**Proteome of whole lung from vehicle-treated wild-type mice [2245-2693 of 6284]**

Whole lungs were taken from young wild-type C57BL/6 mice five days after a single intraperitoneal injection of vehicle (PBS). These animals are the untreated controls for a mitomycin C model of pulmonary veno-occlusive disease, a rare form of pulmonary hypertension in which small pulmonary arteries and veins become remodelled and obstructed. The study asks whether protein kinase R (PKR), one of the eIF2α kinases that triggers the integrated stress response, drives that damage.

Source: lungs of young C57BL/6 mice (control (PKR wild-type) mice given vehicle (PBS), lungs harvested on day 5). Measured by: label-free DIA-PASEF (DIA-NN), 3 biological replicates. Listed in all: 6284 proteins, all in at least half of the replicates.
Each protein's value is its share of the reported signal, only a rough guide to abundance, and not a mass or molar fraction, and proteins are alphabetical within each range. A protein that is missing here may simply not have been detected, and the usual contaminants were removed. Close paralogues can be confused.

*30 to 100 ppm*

| Gene | Accession |
| --- | --- |
| Aacs | Q9D2R0 |
| Abhd11 | Q8K4F5 |
| Abhd12 | Q99LR1 |
| Abhd16a | Q9Z1Q2 |
| Abraxas2 | Q3TCJ1 |
| Acap2 | Q6ZQK5 |
| Acot7 | Q91V12 |
| Acox3 | Q9EPL9 |
| Acyp1 | P56376 |
| Aebp1 | Q640N1 |
| Afg2a | Q3UMC0 |
| Aga | Q64191 |
| Aimp1 | P31230 |
| Akap8 | Q9DBR0 |
| Aldh1a2 | Q62148 |
| Aldh1b1 | Q9CZS1 |
| Anpep | P97449 |
| Ap1m2 | Q9WVP1 |
| Apool | Q78IK4 |
| Appl2 | Q8K3G9 |
| Arap3 | Q8R5G7 |
| Arhgap25 | Q8BYW1 |
| Arhgap29 | Q8CGF1 |
| Arhgef11 | Q68FM7 |
| Arhgef12 | Q8R4H2 |
| Arhgef18 | Q6P9R4 |
| Arl8b | Q9CQW2 |
| Atad2b | E9Q166 |
| Atad3a | Q925I1 |
| Ate1 | Q9Z2A5 |
| Atg7 | Q9D906 |
| Atp5mg | Q9CPQ8 |
| Atp6v1h | Q8BVE3 |
| Atxn10 | P28658 |
| Azgp1 | Q64726 |
| Baiap2l1 | Q9DBJ3 |
| Bin1 | O08539 |
| Bin2 | D3Z6Q9 |
| Birc6 | O88738 |
| Brk1 | Q91VR8 |
| Bst1 | Q64277 |
| C4b | P01029 |
| C7 | D3YXF5 |
| Ca5b | Q9QZA0 |
| Calcoco1 | Q8CGU1 |
| Carm1 | Q9WVG6 |
| Cars1 | Q9ER72 |
| Cask | O70589 |
| Casp7 | P97864 |
| Casp8 | O89110 |
| Ccdc47 | Q9D024 |
| Cd2bp2 | Q9CWK3 |
| Cda | P56389 |
| Cdc23 | Q8BGZ4 |
| Cdc5l | Q6A068 |
| Cdk4 | P30285 |
| Cds2 | Q99L43 |
| Cenpv | Q9CXS4 |
| Cep135 | Q6P5D4 |
| Ces1f | Q91WU0 |
| Cetn2 | Q9R1K9 |
| Cetn3 | O35648 |
| Cfap57 | Q9D180 |
| Chkb | O55229 |
| Ckmt1 | P30275 |
| Clec11a | O88200 |
| Clip2 | Q9Z0H8 |
| Cmtr1 | Q9DBC3 |
| Cnn3 | Q9DAW9 |
| Cnpy4 | Q8BQ47 |
| Colec12 | Q8K4Q8 |
| Colgalt1 | Q8K297 |
| Commd3 | Q63829 |
| Copg2 | Q9QXK3 |
| Cox6a1 | P43024 |
| Cpm | Q80V42 |
| Creg1 | O88668 |
| Cry2 | Q9R194 |
| Csnk2a2 | O54833 |
| Csrp3 | P50462 |
| Cstf1 | Q99LC2 |
| Ctps1 | P70698 |
| Ctss | O70370 |
| Cttnbp2nl | Q99LJ0 |
| Cul1 | Q9WTX6 |
| Cyp2a5 | P20852 |
| Cyth4 | Q80YW0 |
| Dennd3 | A2RT67 |
| Dhx30 | Q99PU8 |
| Dlg3 | P70175 |
| Dnajb2 | Q9QYI5 |
| Dnajb6 | O54946 |
| Dnajc13 | D4AFX7 |
| Dnajc3 | Q91YW3 |
| Dnajc7 | Q9QYI3 |
| Dnajc8 | Q6NZB0 |
| Dnm1l | Q8K1M6 |
| Dnmt1 | P13864 |
| Dock6 | Q8VDR9 |
| Dock7 | Q8R1A4 |
| Dock9 | Q8BIK4 |
| Dpm1 | O70152 |
| Dusp14 | Q9JLY7 |
| Echdc1 | Q9D9V3 |
| Echdc3 | Q9D7J9 |
| Ecpas | Q6PDI5 |
| Edc4 | Q3UJB9 |
| Eif3h | Q91WK2 |
| Eif3m | Q99JX4 |
| Eif5b | Q05D44 |
| Elane | Q3UP87 |
| Elmo2 | Q8BHL5 |
| Elmo3 | Q8BYZ7 |
| Enah | Q03173 |
| Endog | O08600 |
| Epb41l5 | Q8BGS1 |
| Epn1 | Q80VP1 |
| Epn3 | Q91W69 |
| Eps8l1 | Q8R5F8 |
| Erc1 | Q99MI1 |
| Etf1 | Q8BWY3 |
| Evl | P70429 |
| Exoc2 | Q9D4H1 |
| Exoc3 | Q6KAR6 |
| Exoc4 | O35382 |
| Exoc8 | Q6PGF7 |
| F12 | Q80YC5 |
| Fahd1 | Q8R0F8 |
| Fam114a2 | Q8VE88 |
| Fam162a | Q9D6U8 |
| Farp1 | F8VPU2 |
| Farsa | Q8C0C7 |
| Fbn1 | Q61554 |
| Fbxo22 | Q78JE5 |
| Fcgrt | Q61559 |
| Fcho2 | Q3UQN2 |
| Fcsk | Q7TMC8 |
| Fdxr | Q61578 |
| Fkbp5 | Q64378 |
| Fkbp8 | O35465 |
| Fmr1 | P35922 |
| Fn3krp | Q8K274 |
| Gabarapl1 | Q8R3R8 |
| Gabpa | Q00422 |
| Galns | Q571E4 |
| Gatad2a | Q8CHY6 |
| Gclm | O09172 |
| Gga1 | Q8R0H9 |
| Gimap8 | Q75N62 |
| Gipc1 | Q9Z0G0 |
| Git2 | Q9JLQ2 |
| Glipr2 | Q9CYL5 |
| Gmds | Q8K0C9 |
| Gns | Q8BFR4 |
| Gorasp2 | Q99JX3 |
| Gpkow | Q56A08 |
| Grap | Q9CX99 |
| Grcc10 | O35127 |
| Grwd1 | Q810D6 |
| Gsk3b | Q9WV60 |
| Gsta2 | P10648 |
| Gtf2b | P62915 |
| Gtf2e1 | Q9D0D5 |
| Gtpbp1 | O08582 |
| Gtpbp4 | Q99ME9 |
| Gucy1a2 | F8VQK3 |
| H2-Ab1 | P01921 |
| Hck | P08103 |
| Hddc2 | Q3SXD3 |
| Hdgfl2 | Q3UMU9 |
| Hdgfl3 | Q9JMG7 |
| Heatr3 | Q8BQM4 |
| Hikeshi | Q9DD02 |
| Hint3 | Q9CPS6 |
| Hmbox1 | Q8BJA3 |
| Hmcn1 | D3YXG0 |
| Hmgcl | P38060 |
| Hmgcs2 | P54869 |
| Hspa12a | Q8K0U4 |
| Hspa2 | P17156 |
| Hspb6 | Q5EBG6 |
| Htatsf1 | Q8BGC0 |
| Htr2c | P34968 |
| Icoslg | Q9JHJ8 |
| Ifih1 | Q8R5F7 |
| Iglv1 | A0A075B663 |
| Impa1 | O55023 |
| Inpp5b | Q8K337 |
| Ipo9 | Q91YE6 |
| Irf2bp2 | E9Q1P8 |
| Isca2 | Q9DCB8 |
| Islr | Q6GU68 |
| Ist1 | Q9CX00 |
| Itpkb | B2RXC2 |
| Itsn1 | Q9Z0R4 |
| Itsn2 | Q9Z0R6 |
| Jpt2 | Q6PGH2 |
| Kctd10 | Q922M3 |
| Kctd12b | Q8C7J6 |
| Kif13a | Q9EQW7 |
| Kif4 | P33174 |
| Klc2 | O88448 |
| L2hgdh | Q91YP0 |
| L3hypdh | Q9CXA2 |
| Lamc2 | Q61092 |
| Lancl2 | Q9JJK2 |
| Lclat1 | Q3UN02 |
| Letm1 | Q9Z2I0 |
| Lig3 | P97386 |
| Lipe | P54310 |
| Llgl1 | Q80Y17 |
| Lonp2 | Q9DBN5 |
| Loxl1 | P97873 |
| Lrrc45 | Q8CIM1 |
| Lsm12 | Q9D0R8 |
| Lsm2 | O35900 |
| Luzp1 | Q8R4U7 |
| Lztfl1 | Q9JHQ5 |
| Macroh2a2 | Q8CCK0 |
| Magoh/Magohb | P61327 |
| Man2a1 | P27046 |
| Mapk14 | P47811 |
| Mapk9 | Q9WTU6 |
| Mark2 | Q05512 |
| Mavs | Q8VCF0 |
| Mbd3 | Q9Z2D8 |
| Mbl2 | P41317 |
| Mcu | Q3UMR5 |
| Med4 | Q9CQA5 |
| Mink1 | Q9JM52 |
| Mob1b/Mob1a | Q8BPB0 |
| Mpp7 | Q8BVD5 |
| Mthfd1l | Q3V3R1 |
| Mtrex | Q9CZU3 |
| Mttp | O08601 |
| Myef2 | Q8C854 |
| Myo1e | E9Q634 |
| Ncf2 | O70145 |
| Ndufa12 | Q7TMF3 |
| Ndufa7 | Q9Z1P6 |
| Ndufaf4 | Q9D1H6 |
| Necap1 | Q9CR95 |
| Nfib | P97863 |
| Nfu1 | Q9QZ23 |
| Nipsnap1 | O55125 |
| Nln | Q91YP2 |
| Nol3 | Q9D1X0 |
| Npr1 | P18293 |
| Nqo1 | Q64669 |
| Nr3c1 | P06537 |
| Ntn1 | O09118 |
| Ntpcr | Q9CQA9 |
| Nubpl | Q9CWD8 |
| Nudt2 | P56380 |
| Nudt5 | Q9JKX6 |
| Nup37 | Q9CWU9 |
| Nup54 | Q8BTS4 |
| Nup93 | Q8BJ71 |
| Nup98 | Q6PFD9 |
| Osbpl6 | Q8BXR9 |
| Osbpl9 | A2A8Z1 |
| P4ha2 | Q60716 |
| Pak4 | Q8BTW9 |
| Paox | Q8C0L6 |
| Papss1 | Q60967 |
| Pard3 | Q99NH2 |
| Parg | O88622 |
| Parp1 | P11103 |
| Pcbd1 | P61458 |
| Pdcd5 | P56812 |
| Pdcl | Q9DBX2 |
| Pdgfrb | P05622 |
| Pdzd2 | E9Q1M1 |
| Pfkfb4 | Q6DTY7 |
| Pggt1b | Q8BUY9 |
| Pgrmc2 | Q80UU9 |
| Phldb2 | Q8K1N2 |
| Phospho1 | Q8R2H9 |
| Pi4ka | E9Q3L2 |
| Pip4k2c | Q91XU3 |
| Pkn2 | Q8BWW9 |
| Pla2g15 | Q8VEB4 |
| Plaat3 | Q8R3U1 |
| Plbd1 | Q8VCI0 |
| Plpp3 | Q99JY8 |
| Plxnb2 | B2RXS4 |
| Pmm2 | Q9Z2M7 |
| Pnn | O35691 |
| Pnpla6 | Q3TRM4 |
| Pofut1 | Q91ZW2 |
| Pofut2 | Q8VHI3 |
| Polr1c | P52432 |
| Polr2c | P97760 |
| Polr2e | Q80UW8 |
| Pon2 | Q62086 |
| Ppic | P30412 |
| Ppif | Q99KR7 |
| Ppm1b | P36993 |
| Ppp1r21 | Q3TDD9 |
| Ppp2r2d | Q925E7 |
| Ppp2r5e | Q61151 |
| Pqbp1 | Q91VJ5 |
| Preb | Q9WUQ2 |
| Prkd2 | Q8BZ03 |
| Prpf31 | Q8CCF0 |
| Prpf40a | Q9R1C7 |
| Prpf8 | Q99PV0 |
| Prps1 | Q9D7G0 |
| Prxl2b | Q9DB60 |
| Ptcd3 | Q14C51 |
| Ptp4a1 | Q63739 |
| Ptprf | A2A8L5 |
| Ptprm | P28828 |
| Purb | O35295 |
| Q8VE95 | Q8VE95 |
| Rab12 | P35283 |
| Rab21 | P35282 |
| Rab31 | Q921E2 |
| Rab3gap2 | Q8BMG7 |
| Rabep2 | Q91WG2 |
| Rae1 | Q8C570 |
| Rala | P63321 |
| Raly | Q64012 |
| Ranbp1 | P34022 |
| Ranbp2 | Q9ERU9 |
| Rap2b | P61226 |
| Rarres2 | Q9DD06 |
| Rasa3 | Q60790 |
| Rbbp5 | Q8BX09 |
| Rbck1 | Q9WUB0 |
| Rbfox2/Rbfox1 | Q8BP71 |
| Rbm10 | Q99KG3 |
| Rcn3 | Q8BH97 |
| Renbp | P82343 |
| Rfc4 | Q99J62 |
| Rgs10 | Q9CQE5 |
| Rgs12 | Q8CGE9 |
| Rhog | P84096 |
| Rimoc1 | Q8BR90 |
| Rnf20 | Q5DTM8 |
| Rpl7a | P12970 |
| Rtcb | Q99LF4 |
| Rufy1 | Q8BIJ7 |
| Rwdd4 | Q9CPR1 |
| S1pr1 | O08530 |
| Safb2 | Q80YR5 |
| Scamp1 | Q8K021 |
| Sdr39u1 | Q5M8N4 |
| Sephs1 | Q8BH69 |
| Sepsecs | Q6P6M7 |
| Sf3a3 | Q9D554 |
| Sf3b6 | P59708 |
| Sgcd | P82347 |
| Shtn1 | Q8K2Q9 |
| Sirt5 | Q8K2C6 |
| Skic8 | Q9ERF3 |
| Slc39a4 | Q78IQ7 |
| Slmap | Q3URD3 |
| Smad3 | Q8BUN5 |
| Smap | Q9R0P4 |
| Smarcd2 | Q99JR8 |
| Smchd1 | Q6P5D8 |
| Smtn | Q921U8 |
| Smu1 | Q3UKJ7 |
| Snrpb/Snrpn | P27048 |
| Snrpb2 | Q9CQI7 |
| Snw1 | Q9CSN1 |
| Snx18 | Q91ZR2 |
| Spcs3 | Q6ZWQ7 |
| Specc1 | Q5SXY1 |
| Sphk2 | Q9JIA7 |
| Srp72 | F8VQC1 |
| Ssu72 | Q9CY97 |
| Stard10 | Q9JMD3 |
| Stard13 | Q923Q2 |
| Stat2 | Q9WVL2 |
| Strip1 | Q8C079 |
| Sts | P50427 |
| Stt3a | P46978 |
| Stx11 | Q9D3G5 |
| Stxbp2 | Q64324 |
| Sult1a1 | P52840 |
| Supt16h | Q920B9 |
| Supt6h | Q62383 |
| Syde1 | Q9DBZ9 |
| Syf2 | Q9D198 |
| Synpo2 | Q91YE8 |
| Tacc1 | Q6Y685 |
| Tap2 | P36371 |
| Tbc1d17 | Q8BYH7 |
| Tbc1d9b | Q5SVR0 |
| Tbcc | Q8VCN9 |
| Tbcd | Q8BYA0 |
| Tbx2 | Q60707 |
| Tcaf2 | Q921K8 |
| Tcea1 | P10711 |
| Thoc6 | Q5U4D9 |
| Thtpa | Q8JZL3 |
| Thumpd1 | Q99J36 |
| Thy1 | P01831 |
| Tie1 | Q06806 |
| Timm50 | Q9D880 |
| Timm9 | Q9WV98 |
| Tm9sf3 | Q9ET30 |
| Tm9sf4 | Q8BH24 |
| Tmem11 | Q8BK08 |
| Tmem65 | Q4VAE3 |
| Tmf1 | B9EKI3 |
| Tnpo1 | Q8BFY9 |
| Tnpo3 | Q6P2B1 |
| Tom1l2 | Q5SRX1 |
| Top2b | Q64511 |
| Tpmt | O55060 |
| Trappc1 | Q5NCF2 |
| Trappc6b | Q9D289 |
| Trappc8 | A0A286YCX6 |
| Trim25 | Q61510 |
| Trmt112 | Q9DCG9 |
| Trnt1 | Q8K1J6 |
| Tsg101 | Q61187 |
| Tsnax | Q9QZE7 |
| Ttc39a | A2ACP1 |
| Ttl | P38585 |
| Txnrd2 | Q9JLT4 |
| U2surp | Q6NV83 |
| Uba3 | Q8C878 |
| Ublcp1 | Q8BGR9 |
| Ubqln2 | Q9QZM0 |
| Ubtf | P25976 |
| Ubxn7 | Q6P5G6 |
| Uchl3 | Q9JKB1 |
| Uck1 | P52623 |
| Ufd1 | P70362 |
| Usp39 | Q3TIX9 |
| Usp4 | P35123 |
| Usp47 | Q8BY87 |
| Vmp1 | Q99KU0 |
| Vps26a | P40336 |
| Vrk1 | Q80X41 |
| Washc4 | Q3UMB9 |
| Washc5 | Q8C2E7 |
| Wdfy1 | E9Q4P1 |
| Wdr13 | Q91V09 |
| Wdr48 | Q8BH57 |
| Wdr54 | Q9R0D8 |
| Ykt6 | Q9CQW1 |
| Zbtb20 | Q8K0L9 |
| Zc3h11a | Q6NZF1 |
| Zc3h15 | Q3TIV5 |